**Danio rerio p4ha1a – Prolyl 4-hydroxylase subunit alpha-1**

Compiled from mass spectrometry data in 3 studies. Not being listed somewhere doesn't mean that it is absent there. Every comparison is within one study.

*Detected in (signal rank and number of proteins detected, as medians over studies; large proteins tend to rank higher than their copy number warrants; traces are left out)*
  PAC2 cells | rank 2300 of 6400 (1 study)
  larval trunk | rank 2300 of 5700 (1 study)
  atrium | rank 2800 of 5300 (1 study)
  ventricle | rank 3300 of 5000 (1 study)

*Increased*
  day 14 (stationary phase) vs day 8 (exponential phase) — zebrafish PAC2 embryonic cell line cultured cells — 2× (n=4)
  day 28 (late stationary phase) vs day 4 (early exponential phase) — zebrafish PAC2 embryonic cell line cultured cells — 4.9× (n=3)
  day 18 (early stationary phase) vs day 7 (mid-exponential phase) — zebrafish PAC2 embryonic cell line cultured cells — 3.3× (n=3)